Haloferax volcanii DUF293 domain protein (HVO_1577)

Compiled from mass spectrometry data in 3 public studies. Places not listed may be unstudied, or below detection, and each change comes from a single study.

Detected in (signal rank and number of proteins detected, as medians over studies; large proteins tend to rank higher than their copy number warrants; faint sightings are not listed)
  cultured cells [rank 10 of 2100 (2 studies, 8 to 11)]

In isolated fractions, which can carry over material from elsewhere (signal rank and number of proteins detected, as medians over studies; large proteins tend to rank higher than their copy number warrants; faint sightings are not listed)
  cultured cells, soluble fraction [rank 140 of 2200 (1 study)]
  cultured cells, membranes [rank 290 of 2200 (1 study)]